Title: Bacillus subtilis Uncharacterized protein YhjR (yhjR)

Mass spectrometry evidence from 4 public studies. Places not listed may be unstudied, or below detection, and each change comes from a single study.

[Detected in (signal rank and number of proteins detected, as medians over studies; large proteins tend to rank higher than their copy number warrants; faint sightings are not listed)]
* spores and germinating cells	no. 220 of 1500 (1 study)
* spores	no. 380 of 1500 (2 studies, 160 to 600)
* cultured cells	no. 820 of 1200 (1 study)